Combined IgE and IL-33 treatment versus untreated in cultured primary mouse mast cells [1-226 of 906]

Cultured primary mouse mast cells were exposed to IgE together with the alarmin IL-33, or left untreated, and whole-cell proteins were compared. IL-33 is released from damaged barrier cells and activates mast cells through its receptor ST2. IgE binds the high-affinity receptor FcεRI.

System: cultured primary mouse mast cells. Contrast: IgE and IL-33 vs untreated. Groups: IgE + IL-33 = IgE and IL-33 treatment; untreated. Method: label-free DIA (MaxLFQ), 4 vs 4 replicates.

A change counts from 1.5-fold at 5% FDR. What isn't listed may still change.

Of 6562 proteins compared, 450 were higher and 456 lower in “IgE + IL-33” than in “untreated”.

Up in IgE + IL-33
{"Gene": "Dap", "Protein name": "Death-associated protein 1", "Fold": "130-fold", "Replicates agreeing": "4/4"}
{"Gene": "Cyba", "Protein name": "Cytochrome b-245 light chain", "Fold": "6.6-fold", "Replicates agreeing": "4/4"}
{"Gene": "Ehd1", "Protein name": "EH domain-containing protein 1", "Fold": "6.5-fold", "Replicates agreeing": "4/4"}
{"Gene": "Mcpt1", "Protein name": "Mast cell protease 1", "Fold": "5.8-fold", "Replicates agreeing": "4/4"}
{"Gene": "Ppfibp2", "Protein name": "Liprin-beta-2", "Fold": "5.7-fold", "Replicates agreeing": "4/4"}
{"Gene": "Serpine1", "Protein name": "Plasminogen activator inhibitor 1", "Fold": "5.4-fold", "Replicates agreeing": "4/4"}
{"Gene": "Akr1c12", "Protein name": "Aldo-keto reductase a", "Fold": "4.8-fold", "Replicates agreeing": "4/4"}
{"Gene": "Pex5l", "Protein name": "PEX5-related protein", "Fold": "4.2-fold", "Replicates agreeing": "4/4"}
{"Gene": "Slc12a7", "Protein name": "Solute carrier family 12 member 7", "Fold": "4.2-fold", "Replicates agreeing": "4/4"}
{"Gene": "Sorl1", "Protein name": "Sortilin-related receptor", "Fold": "3.9-fold", "Replicates agreeing": "4/4"}
{"Gene": "Tpsab1", "Protein name": "Tryptase", "Fold": "3.9-fold", "Replicates agreeing": "4/4"}
{"Gene": "Pilra", "Protein name": "Paired immunoglobulin-like type 2 receptor alpha", "Fold": "3.8-fold", "Replicates agreeing": "4/4"}
{"Gene": "Aldh3a1", "Protein name": "Aldehyde dehydrogenase, dimeric NADP-preferring", "Fold": "3.7-fold", "Replicates agreeing": "4/4"}
{"Gene": "Ctsg", "Protein name": "Cathepsin G", "Fold": "3.5-fold", "Replicates agreeing": "4/4"}
{"Gene": "Ftl1", "Protein name": "Ferritin light chain 1", "Fold": "3.5-fold", "Replicates agreeing": "4/4"}
{"Gene": "Rps28", "Protein name": "Small ribosomal subunit protein eS28", "Fold": "3.5-fold", "Replicates agreeing": "4/4"}
{"Gene": "Rps11", "Protein name": "Small ribosomal subunit protein uS17", "Fold": "3.4-fold", "Replicates agreeing": "4/4"}
{"Gene": "Anxa1", "Protein name": "Annexin A1", "Fold": "3.4-fold", "Replicates agreeing": "4/4"}
{"Gene": "Sytl2", "Protein name": "Synaptotagmin-like protein 2", "Fold": "3.3-fold", "Replicates agreeing": "4/4"}
{"Gene": "Arl4c", "Protein name": "ADP-ribosylation factor-like protein 4C", "Fold": "3.3-fold", "Replicates agreeing": "4/4"}
{"Gene": "Myh10", "Protein name": "Myosin-10", "Fold": "3.2-fold", "Replicates agreeing": "4/4"}
{"Gene": "Fau", "Protein name": "Ubiquitin-like FUBI-ribosomal protein eS30 fusion protein", "Fold": "3.2-fold", "Replicates agreeing": "4/4"}
{"Gene": "Cd69", "Protein name": "Early activation antigen CD69", "Fold": "3.2-fold", "Replicates agreeing": "4/4"}
{"Gene": "Avil", "Protein name": "Advillin", "Fold": "3.2-fold", "Replicates agreeing": "4/4"}
{"Gene": "Gbp2", "Protein name": "Guanylate-binding protein 2", "Fold": "3.1-fold", "Replicates agreeing": "4/4"}
{"Gene": "Syn1", "Protein name": "Synapsin-1", "Fold": "3.1-fold", "Replicates agreeing": "4/4"}
{"Gene": "Snrpc", "Protein name": "U1 small nuclear ribonucleoprotein C", "Fold": "3.1-fold", "Replicates agreeing": "4/4"}
{"Gene": "Calca", "Protein name": "Calcitonin", "Fold": "3-fold", "Replicates agreeing": "4/4"}
{"Gene": "Milr1", "Protein name": "Allergin-1", "Fold": "3-fold", "Replicates agreeing": "4/4"}
{"Gene": "Sh3bgrl3", "Protein name": "SH3 domain-binding glutamic acid-rich-like protein 3", "Fold": "2.9-fold", "Replicates agreeing": "4/4"}
{"Gene": "S100a6", "Protein name": "Protein S100-A6", "Fold": "2.9-fold", "Replicates agreeing": "4/4"}
{"Gene": "Pilrb", "Protein name": "Paired immunoglobulin-like type 2 receptor beta", "Fold": "2.8-fold", "Replicates agreeing": "4/4"}
{"Gene": "Cdkn2b", "Protein name": "Cyclin-dependent kinase 4 inhibitor B", "Fold": "2.8-fold", "Replicates agreeing": "2/2"}
{"Gene": "Cbx1", "Protein name": "Chromobox protein homolog 1", "Fold": "2.8-fold", "Replicates agreeing": "4/4"}
{"Gene": "Lasp1", "Protein name": "LIM and SH3 domain protein 1", "Fold": "2.8-fold", "Replicates agreeing": "4/4"}
{"Gene": "Relb", "Protein name": "Transcription factor RelB", "Fold": "2.8-fold", "Replicates agreeing": "4/4"}
{"Gene": "Abracl", "Protein name": "Costars family protein ABRACL", "Fold": "2.8-fold", "Replicates agreeing": "4/4"}
{"Gene": "Eif1a", "Protein name": "Eukaryotic translation initiation factor 1A", "Fold": "2.8-fold", "Replicates agreeing": "4/4"}
{"Gene": "Fth1", "Protein name": "Ferritin heavy chain", "Fold": "2.8-fold", "Replicates agreeing": "4/4"}
{"Gene": "Crip1", "Protein name": "Cysteine-rich protein 1", "Fold": "2.8-fold", "Replicates agreeing": "4/4"}
{"Gene": "Sf3b4", "Protein name": "Splicing factor 3B subunit 4", "Fold": "2.8-fold", "Replicates agreeing": "4/4"}
{"Gene": "Ncf4", "Protein name": "Neutrophil cytosol factor 4", "Fold": "2.7-fold", "Replicates agreeing": "4/4"}
{"Gene": "Gimap5", "Protein name": "GTPase IMAP family member 5", "Fold": "2.6-fold", "Replicates agreeing": "4/4"}
{"Gene": "Pilrb2", "Protein name": "Paired immunoglobulin-like type 2 receptor beta-2", "Fold": "2.6-fold", "Replicates agreeing": "4/4"}
{"Gene": "Selenoh", "Protein name": "Selenoprotein H", "Fold": "2.6-fold", "Replicates agreeing": "4/4"}
{"Gene": "Cirbp", "Protein name": "Cold-inducible RNA-binding protein", "Fold": "2.5-fold", "Replicates agreeing": "4/4"}
{"Gene": "Selenom", "Protein name": "Selenoprotein M", "Fold": "2.5-fold", "Replicates agreeing": "4/4"}
{"Gene": "Cstb", "Protein name": "Cystatin-B", "Fold": "2.5-fold", "Replicates agreeing": "4/4"}
{"Gene": "Eif1ax", "Protein name": "Eukaryotic translation initiation factor 1A, X-chromosomal", "Fold": "2.5-fold", "Replicates agreeing": "4/4"}
{"Gene": "Nfkb2", "Protein name": "Nuclear factor NF-kappa-B p100 subunit", "Fold": "2.5-fold", "Replicates agreeing": "4/4"}
{"Gene": "Ube2t", "Protein name": "Ubiquitin-conjugating enzyme E2 T", "Fold": "2.5-fold", "Replicates agreeing": "4/4"}
{"Gene": "Rpl28", "Protein name": "Large ribosomal subunit protein eL28", "Fold": "2.5-fold", "Replicates agreeing": "4/4"}
{"Gene": "Nqo1", "Protein name": "NAD(P)H dehydrogenase [quinone] 1", "Fold": "2.5-fold", "Replicates agreeing": "4/4"}
{"Gene": "Rpl38", "Protein name": "Large ribosomal subunit protein eL38", "Fold": "2.4-fold", "Replicates agreeing": "4/4"}
{"Gene": "Fez1", "Protein name": "Fasciculation and elongation protein zeta-1", "Fold": "2.4-fold", "Replicates agreeing": "4/4"}
{"Gene": "Dgat1", "Protein name": "Diacylglycerol O-acyltransferase 1", "Fold": "2.4-fold", "Replicates agreeing": "4/4"}
{"Gene": "Faah", "Protein name": "Fatty-acid amide hydrolase 1", "Fold": "2.4-fold", "Replicates agreeing": "4/4"}
{"Gene": "Rbpj", "Protein name": "Recombining binding protein suppressor of hairless", "Fold": "2.4-fold", "Replicates agreeing": "4/4"}
{"Gene": "Slco2b1", "Protein name": "Solute carrier organic anion transporter family member 2B1", "Fold": "2.4-fold", "Replicates agreeing": "4/4"}
{"Gene": "Rpl35", "Protein name": "Large ribosomal subunit protein uL29", "Fold": "2.3-fold", "Replicates agreeing": "4/4"}
{"Gene": "Eif1", "Protein name": "Eukaryotic translation initiation factor 1", "Fold": "2.3-fold", "Replicates agreeing": "4/4"}
{"Gene": "Man1a1", "Protein name": "Mannosyl-oligosaccharide 1,2-alpha-mannosidase IA", "Fold": "2.3-fold", "Replicates agreeing": "4/4"}
{"Gene": "Myo1d", "Protein name": "Unconventional myosin-Id", "Fold": "2.3-fold", "Replicates agreeing": "4/4"}
{"Gene": "Ptpn6", "Protein name": "Tyrosine-protein phosphatase non-receptor type 6", "Fold": "2.2-fold", "Replicates agreeing": "4/4"}
{"Gene": "Whr1", "Protein name": "Winged helix repair factor 1", "Fold": "2.2-fold", "Replicates agreeing": "4/4"}
{"Gene": "Prkg1", "Protein name": "cGMP-dependent protein kinase 1", "Fold": "2.2-fold", "Replicates agreeing": "4/4"}
{"Gene": "Serpinb9", "Protein name": "Leukocyte elastase inhibitor", "Fold": "2.2-fold", "Replicates agreeing": "4/4"}
{"Gene": "Skap1", "Protein name": "Src kinase-associated phosphoprotein 1", "Fold": "2.2-fold", "Replicates agreeing": "4/4"}
{"Gene": "Tax1bp3", "Protein name": "Tax1-binding protein 3", "Fold": "2.2-fold", "Replicates agreeing": "4/4"}
{"Gene": "Llgl2", "Protein name": "LLGL scribble cell polarity complex component 2", "Fold": "2.2-fold", "Replicates agreeing": "4/4"}
{"Gene": "B2m", "Protein name": "Beta-2-microglobulin", "Fold": "2.2-fold", "Replicates agreeing": "4/4"}
{"Gene": "Trabd", "Protein name": "TraB domain-containing protein", "Fold": "2.2-fold", "Replicates agreeing": "4/4"}
{"Gene": "Pop7", "Protein name": "Ribonuclease P protein subunit p20", "Fold": "2.2-fold", "Replicates agreeing": "4/4"}
{"Gene": "Tbc1d20", "Protein name": "TBC1 domain family member 20", "Fold": "2.2-fold", "Replicates agreeing": "4/4"}
{"Gene": "Atp5mf", "Protein name": "ATP synthase F(0) complex subunit f, mitochondrial", "Fold": "2.2-fold", "Replicates agreeing": "4/4"}
{"Gene": "Cbr1", "Protein name": "Carbonyl reductase [NADPH] 1", "Fold": "2.2-fold", "Replicates agreeing": "4/4"}
{"Gene": "Hacd3", "Protein name": "Very-long-chain (3R)-3-hydroxyacyl-CoA dehydratase 3", "Fold": "2.1-fold", "Replicates agreeing": "4/4"}
{"Gene": "Mrpl19", "Protein name": "Large ribosomal subunit protein bL19m", "Fold": "2.1-fold", "Replicates agreeing": "4/4"}
{"Gene": "Knstrn", "Protein name": "Small kinetochore-associated protein", "Fold": "2.1-fold", "Replicates agreeing": "4/4"}
{"Gene": "Traf3", "Protein name": "TNF receptor-associated factor 3", "Fold": "2.1-fold", "Replicates agreeing": "4/4"}
{"Gene": "Rpl8", "Protein name": "Large ribosomal subunit protein uL2", "Fold": "2.1-fold", "Replicates agreeing": "4/4"}
{"Gene": "Vegfc", "Protein name": "Vascular endothelial growth factor C", "Fold": "2.1-fold", "Replicates agreeing": "4/4"}
{"Gene": "Cfl1", "Protein name": "Cofilin-1", "Fold": "2.1-fold", "Replicates agreeing": "4/4"}
{"Gene": "Tra2a", "Protein name": "Transformer-2 protein homolog alpha", "Fold": "2.1-fold", "Replicates agreeing": "4/4"}
{"Gene": "Pgm2l1", "Protein name": "Glucose 1,6-bisphosphate synthase", "Fold": "2.1-fold", "Replicates agreeing": "4/4"}
{"Gene": "Sbds", "Protein name": "Ribosome maturation protein SBDS", "Fold": "2.1-fold", "Replicates agreeing": "4/4"}
{"Gene": "Gpx1", "Protein name": "Glutathione peroxidase 1", "Fold": "2.1-fold", "Replicates agreeing": "4/4"}
{"Gene": "Irf5", "Protein name": "Interferon regulatory factor 5", "Fold": "2.1-fold", "Replicates agreeing": "4/4"}
{"Gene": "Serpina3n", "Protein name": "Serine protease inhibitor A3N", "Fold": "2.1-fold", "Replicates agreeing": "4/4"}
{"Gene": "Fbxo2", "Protein name": "F-box only protein 2", "Fold": "2.1-fold", "Replicates agreeing": "4/4"}
{"Gene": "Selenow", "Protein name": "Selenoprotein W", "Fold": "2.1-fold", "Replicates agreeing": "4/4"}
{"Gene": "Rhof", "Protein name": "Rho-related GTP-binding protein RhoF", "Fold": "2.1-fold", "Replicates agreeing": "4/4"}

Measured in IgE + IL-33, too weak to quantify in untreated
{"Gene": "Nox1", "Name": "NADPH oxidase 1", "Replicates detected": "4/4"}
{"Gene": "Firrm", "Name": "FIGNL1-interacting regulator of recombination and mitosis", "Replicates detected": "4/4"}
{"Gene": "Slc39a4", "Name": "Zinc transporter ZIP4", "Replicates detected": "4/4"}
{"Gene": "Tnfrsf9", "Name": "Tumor necrosis factor receptor superfamily member 9", "Replicates detected": "4/4"}
{"Gene": "Rrad", "Name": "GTP-binding protein RAD", "Replicates detected": "4/4"}
{"Gene": "Gzme", "Name": "Granzyme E", "Replicates detected": "4/4"}
{"Gene": "Slc6a12", "Name": "Sodium- and chloride-dependent betaine transporter", "Replicates detected": "4/4"}
{"Gene": "Med19", "Name": "Mediator of RNA polymerase II transcription subunit 19", "Replicates detected": "4/4"}
{"Gene": "Traf3ip3", "Name": "TRAF3-interacting JNK-activating modulator", "Replicates detected": "4/4"}
{"Gene": "Pou2f2", "Name": "POU domain, class 2, transcription factor 2", "Replicates detected": "4/4"}
{"Gene": "Q91WE4", "Name": "UPF0729 protein C18orf32 homolog", "Replicates detected": "4/4"}
{"Gene": "Lto1", "Name": "Protein LTO1 homolog", "Replicates detected": "4/4"}
{"Gene": "Ptges3l", "Name": "Putative protein PTGES3L", "Replicates detected": "4/4"}
{"Gene": "Ipo13", "Name": "Importin-13", "Replicates detected": "4/4"}
{"Gene": "Dgkd", "Name": "Diacylglycerol kinase delta", "Replicates detected": "4/4"}
{"Gene": "Slc35e1", "Name": "Solute carrier family 35 member E1", "Replicates detected": "4/4"}
{"Gene": "Slc43a2", "Name": "Large neutral amino acids transporter small subunit 4", "Replicates detected": "4/4"}
{"Gene": "Tmem237", "Name": "Transmembrane protein 237", "Replicates detected": "4/4"}
{"Gene": "Tbl3", "Name": "Transducin beta-like protein 3", "Replicates detected": "4/4"}
{"Gene": "Retreg1", "Name": "Reticulophagy regulator 1", "Replicates detected": "4/4"}
{"Gene": "Sntb1", "Name": "Beta-1-syntrophin", "Replicates detected": "4/4"}
{"Gene": "Pign", "Name": "GPI ethanolamine phosphate transferase 1", "Replicates detected": "4/4"}
{"Gene": "Chac2", "Name": "Putative glutathione-specific gamma-glutamylcyclotransferase 2", "Replicates detected": "4/4"}

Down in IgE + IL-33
{"Gene name": "Clec10a", "Name": "C-type lectin domain family 10 member A", "Fold": "6.6-fold", "Replicates agreeing": "4/4"}
{"Gene name": "Spry2", "Name": "Protein sprouty homolog 2", "Fold": "5.1-fold", "Replicates agreeing": "4/4"}
{"Gene name": "Brms1", "Name": "Breast cancer metastasis-suppressor 1 homolog", "Fold": "4.5-fold", "Replicates agreeing": "4/4"}
{"Gene name": "Sfi1", "Name": "Protein SFI1 homolog", "Fold": "4.3-fold", "Replicates agreeing": "3/3"}
{"Gene name": "Irak1", "Name": "Interleukin-1 receptor-associated kinase 1", "Fold": "4.3-fold", "Replicates agreeing": "4/4"}
{"Gene name": "Mtcl2", "Name": "Microtubule cross-linking factor 2", "Fold": "4-fold", "Replicates agreeing": "2/2"}
{"Gene name": "Haghl", "Name": "Hydroxyacylglutathione hydrolase-like protein", "Fold": "3.7-fold", "Replicates agreeing": "4/4"}
{"Gene name": "Slx4ip", "Name": "Protein SLX4IP", "Fold": "3.4-fold", "Replicates agreeing": "4/4"}
{"Gene name": "Cntn4", "Name": "Contactin-4", "Fold": "3.3-fold", "Replicates agreeing": "4/4"}
{"Gene name": "Tmem132e", "Name": "Transmembrane protein 132E", "Fold": "3.2-fold", "Replicates agreeing": "4/4"}
{"Gene name": "Cpa3", "Name": "Mast cell carboxypeptidase A", "Fold": "3.1-fold", "Replicates agreeing": "4/4"}
{"Gene name": "Cma1", "Name": "Chymase", "Fold": "3.1-fold", "Replicates agreeing": "4/4"}
{"Gene name": "Cep120", "Name": "Centrosomal protein of 120 kDa", "Fold": "3-fold", "Replicates agreeing": "4/4"}
{"Gene name": "Nectin1", "Name": "Nectin-1", "Fold": "2.9-fold", "Replicates agreeing": "4/4"}
{"Gene name": "Ednra", "Name": "Endothelin-1 receptor", "Fold": "2.9-fold", "Replicates agreeing": "3/3"}
{"Gene name": "Igf2", "Name": "Insulin-like growth factor 2", "Fold": "2.8-fold", "Replicates agreeing": "3/3"}
{"Gene name": "Riok2", "Name": "Serine/threonine-protein kinase RIO2", "Fold": "2.8-fold", "Replicates agreeing": "3/3"}
{"Gene name": "Mthfd2", "Name": "Bifunctional methylenetetrahydrofolate dehydrogenase/cyclohydrolase, mitochondrial", "Fold": "2.7-fold", "Replicates agreeing": "4/4"}
{"Gene name": "Utp3", "Name": "Something about silencing protein 10", "Fold": "2.7-fold", "Replicates agreeing": "3/3"}
{"Gene name": "Mgrn1", "Name": "E3 ubiquitin-protein ligase MGRN1", "Fold": "2.7-fold", "Replicates agreeing": "4/4"}
{"Gene name": "Gmpr", "Name": "GMP reductase 1", "Fold": "2.7-fold", "Replicates agreeing": "4/4"}
{"Gene name": "Egr3", "Name": "Early growth response protein 3", "Fold": "2.7-fold", "Replicates agreeing": "4/4"}
{"Gene name": "Cerk", "Name": "Ceramide kinase", "Fold": "2.7-fold", "Replicates agreeing": "4/4"}
{"Gene name": "Knl1", "Name": "Outer kinetochore KNL1 complex subunit KNL1", "Fold": "2.7-fold", "Replicates agreeing": "4/4"}
{"Gene name": "Tns1", "Name": "Tensin-1", "Fold": "2.7-fold", "Replicates agreeing": "4/4"}
{"Gene name": "Alg13", "Name": "UDP-N-acetylglucosamine transferase subunit ALG13", "Fold": "2.7-fold", "Replicates agreeing": "4/4"}
{"Gene name": "Wipf2", "Name": "WAS/WASL-interacting protein family member 2", "Fold": "2.7-fold", "Replicates agreeing": "4/4"}
{"Gene name": "Abcd4", "Name": "Lysosomal cobalamin transporter ABCD4", "Fold": "2.7-fold", "Replicates agreeing": "4/4"}
{"Gene name": "N4bp2l2", "Name": "NEDD4-binding protein 2-like 2", "Fold": "2.6-fold", "Replicates agreeing": "2/2"}
{"Gene name": "Igf1r", "Name": "Insulin-like growth factor 1 receptor", "Fold": "2.6-fold", "Replicates agreeing": "4/4"}
{"Gene name": "Susd6", "Name": "Sushi domain-containing protein 6", "Fold": "2.6-fold", "Replicates agreeing": "4/4"}
{"Gene name": "Ccdc8", "Name": "Coiled-coil domain-containing protein 8 homolog", "Fold": "2.6-fold", "Replicates agreeing": "4/4"}
{"Gene name": "Grpel2", "Name": "GrpE protein homolog 2, mitochondrial", "Fold": "2.6-fold", "Replicates agreeing": "3/3"}
{"Gene name": "Mrgprb2", "Name": "Mas-related G-protein coupled receptor member B2", "Fold": "2.6-fold", "Replicates agreeing": "2/2"}
{"Gene name": "Orc4", "Name": "Origin recognition complex subunit 4", "Fold": "2.6-fold", "Replicates agreeing": "4/4"}
{"Gene name": "Mapkbp1", "Name": "Mitogen-activated protein kinase-binding protein 1", "Fold": "2.5-fold", "Replicates agreeing": "4/4"}
{"Gene name": "Obi1", "Name": "ORC ubiquitin ligase 1", "Fold": "2.5-fold", "Replicates agreeing": "3/3"}
{"Gene name": "Ncapg2", "Name": "Condensin-2 complex subunit G2", "Fold": "2.5-fold", "Replicates agreeing": "4/4"}
{"Gene name": "Mtx2", "Name": "Metaxin-2", "Fold": "2.5-fold", "Replicates agreeing": "4/4"}
{"Gene name": "Ncapd3", "Name": "Condensin-2 complex subunit D3", "Fold": "2.5-fold", "Replicates agreeing": "4/4"}
{"Gene name": "Tmtc3", "Name": "Protein O-mannosyl-transferase TMTC3", "Fold": "2.5-fold", "Replicates agreeing": "4/4"}
{"Gene name": "Ercc2", "Name": "General transcription and DNA repair factor IIH helicase subunit XPD", "Fold": "2.5-fold", "Replicates agreeing": "2/2"}
{"Gene name": "Nsd2", "Name": "Histone-lysine N-methyltransferase NSD2", "Fold": "2.5-fold", "Replicates agreeing": "4/4"}
{"Gene name": "Dlg2", "Name": "Disks large homolog 2", "Fold": "2.5-fold", "Replicates agreeing": "4/4"}
{"Gene name": "Phgdh", "Name": "D-3-phosphoglycerate dehydrogenase", "Fold": "2.5-fold", "Replicates agreeing": "4/4"}
{"Gene name": "Notch1", "Name": "Neurogenic locus notch homolog protein 1", "Fold": "2.4-fold", "Replicates agreeing": "4/4"}
{"Gene name": "Psrc1", "Name": "Proline/serine-rich coiled-coil protein 1", "Fold": "2.4-fold", "Replicates agreeing": "4/4"}
{"Gene name": "Pxmp4", "Name": "Peroxisomal membrane protein 4", "Fold": "2.4-fold", "Replicates agreeing": "4/4"}
{"Gene name": "Rpp40", "Name": "Ribonuclease P protein subunit p40", "Fold": "2.4-fold", "Replicates agreeing": "4/4"}
{"Gene name": "Spryd4", "Name": "SPRY domain-containing protein 4", "Fold": "2.4-fold", "Replicates agreeing": "4/4"}
{"Gene name": "E2f8", "Name": "Transcription factor E2F8", "Fold": "2.4-fold", "Replicates agreeing": "3/3"}
{"Gene name": "Rab11fip4", "Name": "Rab11 family-interacting protein 4", "Fold": "2.3-fold", "Replicates agreeing": "3/3"}
{"Gene name": "Znf467", "Name": "Zinc finger protein 467", "Fold": "2.3-fold", "Replicates agreeing": "4/4"}
{"Gene name": "Sirt3", "Name": "NAD-dependent protein deacetylase sirtuin-3", "Fold": "2.3-fold", "Replicates agreeing": "4/4"}
{"Gene name": "Shisa2", "Name": "Protein shisa-2 homolog", "Fold": "2.3-fold", "Replicates agreeing": "4/4"}
{"Gene name": "Nrm", "Name": "Nurim", "Fold": "2.3-fold", "Replicates agreeing": "4/4"}
{"Gene name": "Wdr55", "Name": "WD repeat-containing protein 55", "Fold": "2.3-fold", "Replicates agreeing": "4/4"}
{"Gene name": "Dhx35", "Name": "RNA helicase", "Fold": "2.3-fold", "Replicates agreeing": "4/4"}
{"Gene name": "Cracd", "Name": "Capping protein-inhibiting regulator of actin dynamics", "Fold": "2.3-fold", "Replicates agreeing": "4/4"}
{"Gene name": "Fbxo5", "Name": "F-box only protein 5", "Fold": "2.3-fold", "Replicates agreeing": "4/4"}
{"Gene name": "Sdsl", "Name": "Serine dehydratase-like", "Fold": "2.2-fold", "Replicates agreeing": "4/4"}
{"Gene name": "Irag1", "Name": "Inositol 1,4,5-triphosphate receptor associated 1", "Fold": "2.2-fold", "Replicates agreeing": "4/4"}
{"Gene name": "Itga9", "Name": "Integrin alpha-9", "Fold": "2.2-fold", "Replicates agreeing": "4/4"}
{"Gene name": "Cdc42ep4", "Name": "Cdc42 effector protein 4", "Fold": "2.2-fold", "Replicates agreeing": "2/2"}
{"Gene name": "Maz", "Name": "Myc-associated zinc finger protein", "Fold": "2.2-fold", "Replicates agreeing": "4/4"}
{"Gene name": "Leng1", "Name": "Leukocyte receptor cluster member 1 homolog", "Fold": "2.2-fold", "Replicates agreeing": "3/3"}
{"Gene name": "Fgd2", "Name": "FYVE, RhoGEF and PH domain-containing protein 2", "Fold": "2.2-fold", "Replicates agreeing": "4/4"}
{"Gene name": "Colec12", "Name": "Collectin-12", "Fold": "2.2-fold", "Replicates agreeing": "4/4"}
{"Gene name": "Ogfod1", "Name": "Prolyl 3-hydroxylase OGFOD1", "Fold": "2.2-fold", "Replicates agreeing": "4/4"}
{"Gene name": "Imp3", "Name": "U3 small nucleolar ribonucleoprotein protein IMP3", "Fold": "2.2-fold", "Replicates agreeing": "4/4"}
{"Gene name": "Pter", "Name": "N-acetyltaurine hydrolase", "Fold": "2.2-fold", "Replicates agreeing": "4/4"}
{"Gene name": "Nkrf", "Name": "NF-kappa-B-repressing factor", "Fold": "2.1-fold", "Replicates agreeing": "4/4"}
{"Gene name": "Foxo4", "Name": "Forkhead box protein O4", "Fold": "2.1-fold", "Replicates agreeing": "4/4"}
{"Gene name": "Cip2a", "Name": "Protein CIP2A", "Fold": "2.1-fold", "Replicates agreeing": "4/4"}
{"Gene name": "Znf414", "Name": "Zinc finger protein 414", "Fold": "2.1-fold", "Replicates agreeing": "4/4"}
{"Gene name": "Pibf1", "Name": "Progesterone immunomodulatory-binding factor 1", "Fold": "2.1-fold", "Replicates agreeing": "4/4"}
{"Gene name": "Arhgap15", "Name": "Rho GTPase-activating protein 15", "Fold": "2.1-fold", "Replicates agreeing": "3/3"}
{"Gene name": "Plxnb3", "Name": "Plexin-B3", "Fold": "2.1-fold", "Replicates agreeing": "4/4"}
{"Gene name": "Zfp280d", "Name": "Suhw4 protein", "Fold": "2.1-fold", "Replicates agreeing": "4/4"}
{"Gene name": "E2f3", "Name": "Transcription factor E2F3", "Fold": "2.1-fold", "Replicates agreeing": "4/4"}
{"Gene name": "Adss1", "Name": "Adenylosuccinate synthetase isozyme 1", "Fold": "2.1-fold", "Replicates agreeing": "4/4"}
{"Gene name": "Entpd1", "Name": "Ectonucleoside triphosphate diphosphohydrolase 1", "Fold": "2.1-fold", "Replicates agreeing": "4/4"}
{"Gene name": "Unc13b", "Name": "Protein unc-13 homolog B", "Fold": "2.1-fold", "Replicates agreeing": "4/4"}
{"Gene name": "Cenpq", "Name": "Centromere protein Q", "Fold": "2-fold", "Replicates agreeing": "4/4"}
{"Gene name": "Ldlrap1", "Name": "Low density lipoprotein receptor adapter protein 1", "Fold": "2-fold", "Replicates agreeing": "4/4"}
{"Gene name": "Nsl1", "Name": "Kinetochore-associated protein NSL1 homolog", "Fold": "2-fold", "Replicates agreeing": "4/4"}
{"Gene name": "Wfs1", "Name": "Wolframin", "Fold": "2-fold", "Replicates agreeing": "4/4"}
{"Gene name": "Arl5a", "Name": "ADP-ribosylation factor-like protein 5A", "Fold": "2-fold", "Replicates agreeing": "4/4"}
{"Gene name": "Pimreg", "Name": "Protein PIMREG", "Fold": "2-fold", "Replicates agreeing": "4/4"}
{"Gene name": "Hirip3", "Name": "HIRA-interacting protein 3", "Fold": "2-fold", "Replicates agreeing": "4/4"}
{"Gene name": "Fam219b", "Name": "Protein FAM219B", "Fold": "2-fold", "Replicates agreeing": "4/4"}
{"Gene name": "Vsig10l", "Name": "V-set and immunoglobulin domain-containing protein 10-like", "Fold": "2-fold", "Replicates agreeing": "3/3"}

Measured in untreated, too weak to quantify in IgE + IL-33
{"Gene": "Dot1l", "Protein": "Histone-lysine N-methyltransferase, H3 lysine-79 specific", "Replicates detected": "4/4"}
{"Gene": "Golt1b", "Protein": "Vesicle transport protein GOT1B", "Replicates detected": "4/4"}
{"Gene": "Rbp1", "Protein": "Retinol-binding protein 1", "Replicates detected": "4/4"}
{"Gene": "Errfi1", "Protein": "ERBB receptor feedback inhibitor 1", "Replicates detected": "4/4"}
{"Gene": "Wwp1", "Protein": "NEDD4-like E3 ubiquitin-protein ligase WWP1", "Replicates detected": "4/4"}
{"Gene": "Apoe", "Protein": "Apolipoprotein E", "Replicates detected": "4/4"}
{"Gene": "Krba1", "Protein": "Protein KRBA1", "Replicates detected": "4/4"}
{"Gene": "Mettl2", "Protein": "tRNA N(3)-cytidine methyltransferase METTL2", "Replicates detected": "4/4"}
{"Gene": "Spag5", "Protein": "Sperm-associated antigen 5", "Replicates detected": "4/4"}
{"Gene": "Zbed3", "Protein": "Zinc finger BED domain-containing protein 3", "Replicates detected": "4/4"}
{"Gene": "Tmem127", "Protein": "Transmembrane protein 127", "Replicates detected": "4/4"}
{"Gene": "Rpusd1", "Protein": "RNA pseudouridylate synthase domain-containing protein 1", "Replicates detected": "4/4"}
{"Gene": "Meltf", "Protein": "Melanotransferrin", "Replicates detected": "4/4"}
{"Gene": "Ckap4", "Protein": "Cytoskeleton-associated protein 4", "Replicates detected": "4/4"}
{"Gene": "Rnf19b", "Protein": "E3 ubiquitin-protein ligase RNF19B", "Replicates detected": "4/4"}
{"Gene": "Ngfr", "Protein": "Tumor necrosis factor receptor superfamily member 16", "Replicates detected": "4/4"}
{"Gene": "Stom", "Protein": "Stomatin", "Replicates detected": "4/4"}
{"Gene": "Osmr", "Protein": "Oncostatin-M-specific receptor subunit beta", "Replicates detected": "4/4"}
{"Gene": "Tnfrsf26", "Protein": "Tumor necrosis factor receptor superfamily member 26", "Replicates detected": "4/4"}

The granule protease content shifts: Mast cell protease 1 and tryptase rise, while carboxypeptidase A3 and chymase fall. The NADPH oxidase subunit Cyba increases, and the NADPH oxidase Nox1 is detected only in treated cells. The activation markers CD69 and Tnfrsf9 (4-1BB) also go up or appear.